# SPBC146.08c (S1-like domain-containing protein C146.08c) in Schizosaccharomyces pombe

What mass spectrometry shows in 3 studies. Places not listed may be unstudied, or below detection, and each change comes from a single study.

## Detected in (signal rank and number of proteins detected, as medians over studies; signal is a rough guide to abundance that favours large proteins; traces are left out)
- cultured cells: no. 2200 of 3600 (1 study)

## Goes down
- thiamine (3 h, slp1 repression) vs no thiamine (3 h) [fission yeast p41-nmt1:slp1 cells grown in EMM]: 2.3x (n=4)
- thiamine (4 h, slp1 repression) vs 0 h [fission yeast p41-nmt1:slp1 cells grown in EMM]: 1.9x (n=4)
- thiamine (5 h, slp1 repression) vs 0 h [fission yeast p41-nmt1:slp1 cells grown in EMM]: 1.9x (n=4)
- thiamine (6 h, slp1 repression) vs 0 h [fission yeast p41-nmt1:slp1 cells grown in EMM]: 2x (n=4)
- phosphate-free medium for 24 h vs before starvation [Schizosaccharomyces pombe whole-cell lysates]: 1.6x